## Caenorhabditis elegans cnnm-1, Metal transporter cnnm-1 [A3QM97]

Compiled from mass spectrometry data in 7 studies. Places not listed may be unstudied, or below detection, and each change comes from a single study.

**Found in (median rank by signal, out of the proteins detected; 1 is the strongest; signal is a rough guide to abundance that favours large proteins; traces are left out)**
whole organism — #2700 of 5300 (1 study)
whole body — #2800 of 5300 (3 studies, 2700 to 3200)
young adult — #3000 of 5200 (2 studies, 2200 to 3700)
whole animal — #3200 of 6000 (1 study)
L4 larva — #3400 of 6000 (1 study)

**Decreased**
cisplatin (300 ug/ml, 6 h) vs untreated, in 1-day-old adult Caenorhabditis elegans wild-type worms: 4× (n=4)